**Plasmodium falciparum Signal recognition particle subunit SRP72, putative (PF3D7_1136400)**

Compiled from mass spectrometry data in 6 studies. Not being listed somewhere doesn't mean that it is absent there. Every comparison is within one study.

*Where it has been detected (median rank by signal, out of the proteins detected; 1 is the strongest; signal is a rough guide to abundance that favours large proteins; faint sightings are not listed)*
- gametocytes [#760 of 4300 (1 study)]
- cultured cells [#950 of 3800 (2 studies, 840 to 1100)]
- asexual blood stage (Plasmodium falciparum with Homo sapiens) [#1300 of 5900 (1 study)]
- stage V gametocytes [#900 of 2300 (1 study)]
- cultured cells (Plasmodium falciparum with Homo sapiens) [#1700 of 2600 (1 study)]

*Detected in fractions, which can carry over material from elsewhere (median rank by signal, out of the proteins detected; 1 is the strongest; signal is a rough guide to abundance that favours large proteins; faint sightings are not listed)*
- gametocytes, 45-60% sucrose fraction [#500 of 1700 (1 study)]